## YHR045W, Putative uncharacterized protein YHR045W in Saccharomyces cerevisiae

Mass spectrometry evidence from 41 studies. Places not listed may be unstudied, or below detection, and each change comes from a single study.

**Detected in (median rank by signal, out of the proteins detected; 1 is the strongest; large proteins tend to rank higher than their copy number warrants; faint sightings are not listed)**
• cultured cells; #2100 of 3800 (35 studies, middle half 1800 to 2400)

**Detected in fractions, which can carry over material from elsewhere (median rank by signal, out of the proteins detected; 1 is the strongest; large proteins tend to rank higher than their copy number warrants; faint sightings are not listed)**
• cultured cells, ER membranes, Rtn1 immunoisolation; #95 of 1600 (1 study)
• cultured cells, ER membranes, Elo3 immunoisolation; #210 of 2100 (1 study)
• cultured cells, carbonate-washed membranes; #400 of 2900 (1 study)
• cultured cells, vacuolar membrane; #490 of 2600 (1 study)
• cultured cells, crude membranes; #1000 of 3500 (1 study)

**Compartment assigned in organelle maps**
• endoplasmic reticulum; yeast cells

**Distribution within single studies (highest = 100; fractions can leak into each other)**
• fractions of cultured cells: ER membranes, Rtn1 immunoisolation 100, carbonate-washed membranes 17, crude membranes 7, whole 3
• fractions of cultured cells: 6,000 g pellet 100, 3,000 g pellet 93, 1,000 g pellet 75, 12,000 g pellet 47, down to 24,000 g pellet 8

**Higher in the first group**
• oleate vs glucose as carbon source, in whole cells of Saccharomyces cerevisiae strain BY4741: 1.5x (n=4)

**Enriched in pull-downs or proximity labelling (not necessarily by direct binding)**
• ALFA-tagged Lcb1 pull-down vs untagged control pull-down, in anti-ALFA pull-downs from Saccharomyces cerevisiae cells: 3.7x (n=3)
• intermembrane space APEX vs no APEX, wild type, in streptavidin pull-downs of biotinylated proteins from isolated mitochondria of Saccharomyces cerevisiae: quantified only in WT IMS-APEX (n=4)

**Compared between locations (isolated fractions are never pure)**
• Elo3-isolated ER membranes vs whole cell lysate, in Saccharomyces cerevisiae cells expressing Elo3 bait grown in SCD complete medium: 15x higher (n=3)
• Rtn1-isolated ER membranes vs whole cell lysate, in Saccharomyces cerevisiae cells expressing Rtn1 bait grown in SCD complete medium: 12x higher (n=3)